# Mus musculus Zinc finger, C3H1-type containing (Zfc3h1)

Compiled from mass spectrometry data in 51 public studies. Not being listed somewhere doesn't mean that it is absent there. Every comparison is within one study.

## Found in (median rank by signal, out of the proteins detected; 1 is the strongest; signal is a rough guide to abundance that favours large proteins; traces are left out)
- peritoneal mast cells  #480 of 4700 (1 study)
- Th17 cells  #670 of 6000 (1 study)
- lymph node T cells  #2100 of 7000 (1 study)
- Th2 cells  #2200 of 7200 (2 studies, 1600 to 2900)
- posterior presomitic mesoderm  #2800 of 7800 (1 study)
- somites  #3000 of 7800 (1 study)
- anterior presomitic mesoderm  #3000 of 7800 (1 study)
- B cells  #3300 of 7200 (2 studies, 1800 to 4800)
- embryonic stem cells  #3100 of 5900 (6 studies, 2700 to 4500)
- ML-1 cells  #3500 of 7000 (1 study)
- T cells  #3400 of 6100 (1 study)
- blood progenitor cells  #4000 of 8300 (1 study)
- CD8+ T cells  #4000 of 7700 (5 studies, 2500 to 4900)
- testis  #4400 of 9600 (2 studies, 4300 to 4500)
- hepatoma cells  #4400 of 8600 (1 study)
- activated B cells  #4300 of 7800 (2 studies)
- cytotoxic T cells  #4000 of 6600 (1 study)
- embryonic fibroblasts  #4200 of 7100 (2 studies, 3100 to 5300)
- CD4+ T cells  #4300 of 7200 (4 studies, 2700 to 4600)
- microglia  #4400 of 7000 (1 study)
- spleen  #4100 of 6100 (1 study)
- pluripotent stem cells  #4600 of 7000 (1 study)
- IMG microglial cells  #5000 of 7700 (2 studies)
- C2C12 cells  #5000 of 7200 (1 study)
- glomeruli  #6600 of 9700 (1 study)

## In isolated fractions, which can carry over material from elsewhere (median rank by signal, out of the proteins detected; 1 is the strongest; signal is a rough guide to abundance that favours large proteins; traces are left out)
- embryonic stem cells, chromatin  #1200 of 5400 (2 studies, 780 to 1500)
- C2C12 cells, nucleus  #1600 of 5800 (1 study)

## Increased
- splenic CD23+ B cells from mice, purified and stimulated in vitro | TLR9 ligand added vs none, in wild-type B cells stimulated with anti-IgM and anti-CD40 | 1.3-fold (n=4)
- B cells purified from lymph nodes of adult C57BL/6 mice | anti-CD40 + IL-4 (40 h) vs naive | 1.6-fold (n=3)
- B cells purified from lymph nodes of adult C57BL/6 mice | anti-IgM + anti-CD40 (40 h) vs naive | 2.9-fold (n=3)
- B cells purified from lymph nodes of adult C57BL/6 mice | anti-IgM + anti-CD40 + IL-4 (40 h) vs naive | 2.3-fold (n=3)
- B cells purified from lymph nodes of adult C57BL/6 mice | anti-IgM + IL-4 (40 h) vs naive | 1.7-fold (n=3)
- CD8+ T cells from wild-type mice | CD3/CD28 stimulation for 48 h vs not stimulated, Foxk1 knockout | 1.5-fold (n=4)
- livers of adult female mice after 24 h fasting | hepatocyte Tsc1 knockout with RagA GTP vs wild type | 1.4-fold (n=4)

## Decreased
- CD19+ B cells sorted from lymph nodes of adult C57BL/6 mice | LPS and IL-4 (24 h) vs naive | 1.6-fold (n=3)
- mouse EPP2 pancreatic cancer cells with doxycycline-induced Cas9 | Ctu1 knockout vs control, both DMSO | 1.6-fold (n=5)
- mouse EPP2 pancreatic cancer cells with doxycycline-induced Cas9 | Elp3 knockout vs control, both DMSO | 1.6-fold (n=5)
- mouse EPP2 pancreatic cancer cells with doxycycline-induced Cas9 | Ctu1 knockout vs control, both with 50 nM rapamycin | 1.6-fold (n=5)
- mouse embryonic stem cell-derived gastruloids | 120 h vs 0 h | 1.7-fold (n=3)
- cultured primary mouse mast cells | IgE, IL-4 and IL-33 vs untreated | 1.6-fold (n=4)

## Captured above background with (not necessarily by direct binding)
- streptavidin pull-downs with biotinylated RNA oligonucleotides from lysate of mouse NSC-34 cells | Biotin-pd7SK pull-down vs scrambled Biotin-scr control | 11-fold (n=3)

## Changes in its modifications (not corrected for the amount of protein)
- S356 phosphorylation (B2RT41): mouse Ba/F3 pro-B cells expressing JAK2 | EPO vs untreated, wild-type JAK2 | 2.6-fold higher (n=4)
- S356 phosphorylation (B2RT41): mouse embryonic stem cells (E14TG2a) differentiated towards epiblast-like cells | 5 min of epiblast-like cell induction vs untreated | 3.6-fold higher (n=4)
- S356 phosphorylation (B2RT41): mouse embryonic stem cells (E14TG2a) differentiated towards epiblast-like cells | 30 min of epiblast-like cell induction vs untreated | 4.5-fold higher (n=4)
- S356 phosphorylation (B2RT41): Erk1-knockout, Erk2-null mouse embryonic stem cells expressing analogue-sensitive Erk2 Q103A and inducible cRAF-ErT2 | 4OHT induction of cRAF-ErT2 (2 h) vs non-induced, both with DMSO | 2.4-fold higher (n=3)
- S356 phosphorylation (B2RT41): Erk1-knockout, Erk2-null mouse embryonic stem cells expressing analogue-sensitive Erk2 Q103A and inducible cRAF-ErT2 | 1-NM-PP1 vs DMSO pretreatment, both with 4OHT induction | 2.1-fold lower (n=3)
- S356 phosphorylation (B2RT41): quiescent primary lung fibroblasts from mice, grown to confluence in culture | 450 mOsm/l medium vs 350 mOsm/l control, both at 37 °C | 1.3-fold lower (n=2)
- S506 phosphorylation (B2RT41): mouse embryonic stem cells (E14TG2a) differentiated towards epiblast-like cells | 30 min of epiblast-like cell induction vs untreated | quantified only in 30 min (n=4)
- S658 phosphorylation (B2RT41): mouse Ba/F3 pro-B cells expressing JAK2 | JAK2 V617F vs wild-type JAK2, both untreated | quantified only in V617F untreated (n=4)
- S658 phosphorylation (B2RT41): mouse Ba/F3 pro-B cells expressing JAK2 | EPO vs untreated, wild-type JAK2 | quantified only in WT EPO (n=4)
- S658 phosphorylation (B2RT41): quiescent primary lung fibroblasts from mice, grown to confluence in culture | 32 °C vs 37 °C, both in 350 mOsm/l medium | 1.4-fold higher (n=2)
- S808 phosphorylation (B2RT41): ULK1/ULK2 double knockout mouse embryonic fibroblasts | HBSS starvation (1 h) vs fed DMEM, in ULK1-re-expressing cells | 1.9-fold higher (n=5)
- S808 phosphorylation (B2RT41): mouse embryonic stem cells (E14TG2a) differentiated towards epiblast-like cells | 72 h of epiblast-like cell induction vs untreated | 4.4-fold higher (n=4)
- S812 phosphorylation (B2RT41): mouse embryonic stem cells (E14TG2a) differentiated towards epiblast-like cells | 72 h of epiblast-like cell induction vs untreated | 4.6-fold higher (n=4)
- S952 phosphorylation (UID84790): mouse IB10 embryonic stem cells | 1 Gy X-rays vs unirradiated, 5 min after irradiation | 1.6-fold lower (n=6)
- S952 phosphorylation (B2RT41): quiescent primary lung fibroblasts from mice, grown to confluence in culture | 32 °C vs 37 °C, both in 350 mOsm/l medium | 1.7-fold higher (n=2)
- S955 phosphorylation (B2RT41): mouse Ba/F3 pro-B cells expressing JAK2 | JAK2 V617F vs wild-type JAK2, both untreated | 1.9-fold higher (n=4)
- S955 phosphorylation (UID84791): mouse IB10 embryonic stem cells | 1 Gy X-rays vs unirradiated, 5 min after irradiation | 1.6-fold lower (n=6)
- S956 phosphorylation (B2RT41): mouse Ba/F3 pro-B cells expressing JAK2 | EPO vs untreated, wild-type JAK2 | 1.8-fold lower (n=4)
- S956 phosphorylation (B2RT41): mouse Ba/F3 pro-B cells expressing JAK2 | ruxolitinib and EPO vs EPO alone, wild-type JAK2 | 1.9-fold higher (n=4)
- S956 phosphorylation (B2RT41): mouse embryonic stem cells (E14TG2a) differentiated towards epiblast-like cells | 72 h of epiblast-like cell induction vs untreated | 2.1-fold higher (n=4)
- S956 phosphorylation (UID84792): mouse IB10 embryonic stem cells | 1 Gy X-rays vs unirradiated, 5 min after irradiation | 1.5-fold lower (n=6)
- S956 phosphorylation (UID84792): mouse IB10 embryonic stem cells | 0.1 Gy X-rays vs unirradiated, 24 h after irradiation | 1.6-fold lower (n=6)